== yciC, Zinc chaperone YciC in Bacillus subtilis ==

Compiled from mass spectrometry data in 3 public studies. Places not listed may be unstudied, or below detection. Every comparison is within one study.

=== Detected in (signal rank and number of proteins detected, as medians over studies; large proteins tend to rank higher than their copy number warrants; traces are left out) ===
• pellicle biofilm	no. 580 of 2500 (1 study)
• spores	no. 720 of 1300 (1 study)

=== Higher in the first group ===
• 75 g/L surfactin (10 min) vs untreated [Bacillus subtilis strain 168 (KM0) cells grown in mineral salt medium]: quantified only in surfactin 10 min (n=3)
• 20 h vs 8 h of biofilm growth [pellicle biofilm of Bacillus subtilis NCIB 3610]: 24x (n=3)
• 32 h vs 8 h of biofilm growth [pellicle biofilm of Bacillus subtilis NCIB 3610]: 25x (n=3)